Tsp – Thrombospondin, isoform A, Drosophila melanogaster

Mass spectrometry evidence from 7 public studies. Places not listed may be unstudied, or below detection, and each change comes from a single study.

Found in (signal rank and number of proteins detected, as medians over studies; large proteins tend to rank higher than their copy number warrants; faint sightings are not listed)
larva: rank 1400 of 5000 (1 study)
prepupa: rank 2000 of 6900 (1 study)
whole body: rank 1700 of 4300 (2 studies, 910 to 2500)
head: rank 2600 of 5300 (3 studies, 1900 to 3300)

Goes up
POLγ exonuclease-deficient mtDNA mutator vs tamas wild-type control, in whole third instar Drosophila melanogaster larvae: 3.9x (n=4)

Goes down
heterozygous dilp1 mutation vs mtDNA mutator alone, in whole third instar Drosophila melanogaster larvae: 1.9x (n=4)
RpS3 heterozygous mutant vs wild type, in wing imaginal discs of third-instar larvae of Drosophila melanogaster: 1.6x (n=3)